**exos-1, Exosome complex component CSL4 homolog, Caenorhabditis elegans**

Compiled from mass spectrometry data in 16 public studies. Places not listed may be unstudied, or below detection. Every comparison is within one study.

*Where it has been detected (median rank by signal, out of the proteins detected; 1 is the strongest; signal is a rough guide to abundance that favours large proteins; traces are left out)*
- adult worm: #150 of 2100 (1 study)
- gonad: #1300 of 2500 (1 study)
- whole animal: #2300 of 5000 (3 studies, 2100 to 2400)
- whole organism: #2300 of 4800 (4 studies, 2000 to 3000)
- L4 larva: #2600 of 6000 (1 study)
- whole body: #2600 of 5200 (5 studies, 2400 to 3200)
- young adult: #3000 of 4900 (1 study)

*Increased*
- adult day 10 vs adult day 5 [single whole adult Caenorhabditis elegans worms]: 2.8-fold (n=10)
- ncl-1 RNAi vs control RNAi at adult day 12 [whole adult Caenorhabditis elegans worms fed E. coli HT115]: 1.5-fold (n=5)

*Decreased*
- adult day 5 vs adult day 1 [single whole adult Caenorhabditis elegans worms]: 4.7-fold (n=11)
- added Sip1 vs no added chaperone [soluble fraction of lysate from non-synchronized hsp-17 deletion Caenorhabditis elegans heated at 37 °C]: 1.6-fold (n=4)

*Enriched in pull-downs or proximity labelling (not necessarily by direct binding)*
- Sip1 pull-down vs pre-immune serum control, at 37 °C [antiserum co-immunoprecipitations from lysate of mixed-stage Caenorhabditis elegans worms]: quantified only in Sip1 37 °C (n=3)
- Hsp16.2 pull-down vs pre-immune serum control, at 37 °C [antiserum co-immunoprecipitations from lysate of mixed-stage Caenorhabditis elegans worms]: quantified only in Hsp16.2 37 °C (n=3)